## Pyocin S5 (PA14_59220) in Pseudomonas aeruginosa

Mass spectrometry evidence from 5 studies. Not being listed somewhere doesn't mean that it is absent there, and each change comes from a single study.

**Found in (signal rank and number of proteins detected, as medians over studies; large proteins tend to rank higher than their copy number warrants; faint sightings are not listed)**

• cultured cells  no. 1700 of 2700 (5 studies, 780 to 1900)

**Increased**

• 10 µM calprotectin vs untreated [Pseudomonas aeruginosa PA14 cells grown in metal-replete chemically defined medium]: 2.3-fold (n=5)
• nutrient-replete growth vs 48 h nitrogen starvation [Pseudomonas aeruginosa UCBPP-PA14 cells in MOPS minimal medium]: 2.6-fold (n=4)